## MAPDA N6-mAMP deaminase, Arabidopsis thaliana

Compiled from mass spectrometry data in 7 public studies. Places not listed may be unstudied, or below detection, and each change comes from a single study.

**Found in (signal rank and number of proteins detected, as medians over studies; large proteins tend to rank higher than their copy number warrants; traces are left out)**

- shoot  no. 2500 of 3700 (1 study)
- seedling  no. 3200 of 6000 (4 studies, 1800 to 4000)
- whole plant  no. 3700 of 7700 (2 studies, 3200 to 4200)

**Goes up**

- Arabidopsis thaliana Col-0 plants | carbon starvation vs control with carbon | 3.4× (n=4)
- Arabidopsis thaliana plants | carbon starvation vs control with carbon, in atg5 knockout | 2.6× (n=4)
- Arabidopsis thaliana plants | carbon starvation vs control with carbon, in atg7 knockout | 2.7× (n=4)
- Arabidopsis thaliana plants | carbon starvation vs control with carbon, in atg8 nine-gene mutant | 3.9× (n=4)